# RACK1A (Small ribosomal subunit protein RACK1z) in Arabidopsis thaliana

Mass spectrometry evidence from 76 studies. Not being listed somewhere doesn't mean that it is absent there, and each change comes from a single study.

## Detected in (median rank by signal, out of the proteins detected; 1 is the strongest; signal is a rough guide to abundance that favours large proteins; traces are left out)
  embryo; rank 33 of 1900 (1 study)
  mature pollen; rank 82 of 3700 (1 study)
  whole plant; rank 140 of 4600 (5 studies, 52 to 2400)
  root; rank 150 of 4800 (7 studies, 81 to 490)
  cultured cells; rank 180 of 3500 (3 studies, 70 to 360)
  seed; rank 120 of 1400 (3 studies, 78 to 490)
  seedling; rank 200 of 3800 (20 studies, middle half 130 to 250)
  rosette; rank 170 of 2500 (5 studies, 42 to 260)
  dry seed; rank 240 of 2800 (1 study)
  shoot; rank 350 of 4400 (5 studies, 150 to 560)
  leaf; rank 280 of 2500 (15 studies, middle half 210 to 360)
  seedling (Arabidopsis thaliana with Actinacidiphila bryophytorum); rank 280 of 2400 (1 study)
  seedling (Arabidopsis thaliana with Actinacidiphila cocklensis); rank 310 of 2400 (1 study)
  leaf epidermis (Arabidopsis thaliana with Fusarium graminearum); rank 420 of 3600 (1 study)
  cell suspension culture; rank 530 of 4800 (1 study)
  leaf epidermis; rank 600 of 3700 (1 study)

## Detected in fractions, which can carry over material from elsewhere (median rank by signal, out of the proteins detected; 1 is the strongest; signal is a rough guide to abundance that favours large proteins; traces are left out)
  hypocotyl, membranes; rank 21 of 910 (1 study)
  seed, monosomes; rank 63 of 6300 (1 study)
  inflorescence, nuclei-enriched extract; rank 50 of 3200 (1 study)
  cotyledon, soluble fraction; rank 62 of 1800 (1 study)
  seed, polysomes; rank 170 of 5300 (1 study)
  leaf, membranes; rank 180 of 2600 (1 study)
  rosette, apoplast; rank 120 of 820 (1 study)
  leaf, endogenous peptides; rank 62 of 210 (1 study)
  cell suspension culture, soluble fraction; rank 380 of 6000 (1 study)
  leaf, ammonium sulfate fraction; rank 250 of 1300 (1 study)
  leaf, thylakoid membranes; rank 530 of 2000 (1 study)
  hypocotyl, cytosol; rank 860 of 2900 (1 study)

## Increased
  8 h high light vs normal light, in deg1 mutant — leaves of 5-week-old Arabidopsis thaliana Col-0 plants — 1.5x (n=4)
  150 mM NaCl for 2 days vs untreated, in Col-0 — seedlings of Arabidopsis thaliana Col-0 — 1.7x (n=3)
  proUBQ10::sfGFP-MfnG (OMY-producing) vs wild type — shoots of 14-day-old Arabidopsis thaliana seedlings grown on MS Gelzan plates — 1.8x (n=3)

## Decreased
  Cvi-0 vs Col-0, imbibed seeds, monosomal fraction — seeds of Arabidopsis thaliana accession Cvi-0 vs seeds of Arabidopsis thaliana accession Col-0 — 2.1x (n=3)
  Cvi-0 vs Col-0, imbibed seeds, polysomal fraction — seeds of Arabidopsis thaliana accession Cvi-0 vs seeds of Arabidopsis thaliana accession Col-0 — 3x (n=3)

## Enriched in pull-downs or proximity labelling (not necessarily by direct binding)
  YFP-PAD4 pull-down vs YFP alone — GFP-trap pull-downs from rosette leaves of Arabidopsis thaliana 6 h after Pf0-1 avrRps4 infiltration — 2.1x (n=4)
  3HA-FBW2 pull-down in ago1-27 mutant vs Col-0 control — anti-HA immunoprecipitates from Arabidopsis thaliana seedlings — 3.5x (n=4)
  RPL18 pull-down vs Col-0 control — immunoprecipitates from mitochondria-enriched fractions of Arabidopsis thaliana seedlings — 69x (n=2)
  SWP73A-YFP pull-down vs YFP-only control — anti-GFP pull-downs from three-week-old Arabidopsis thaliana plants — 11x (n=6)
  SWP73B-YFP pull-down vs YFP-only control — anti-GFP pull-downs from three-week-old Arabidopsis thaliana plants — 11x (n=6)
  SWI3D-YFP pull-down vs YFP-only control — anti-GFP pull-downs from three-week-old Arabidopsis thaliana plants — 4.5x (n=3)

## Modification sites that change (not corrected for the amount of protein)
  K228 ubiquitination (K-ε-GG) (O24456): dexamethasone (10 µM, 6 h, VND7 induction) vs mock, in VND7-VP16-GR line — 10-day-old Arabidopsis thaliana seedlings — 2.2x lower (n=4)
  K266 ubiquitination (K-ε-GG) (O24456): dexamethasone (10 µM, 6 h, VND7 induction) vs mock, in VND7-VP16-GR line — 10-day-old Arabidopsis thaliana seedlings — 1.7x lower (n=4)
  K273 ubiquitination (K-ε-GG) (O24456): dexamethasone (10 µM, 6 h, VND7 induction) vs mock, in VND7-VP16-GR line — 10-day-old Arabidopsis thaliana seedlings — 1.8x lower (n=4)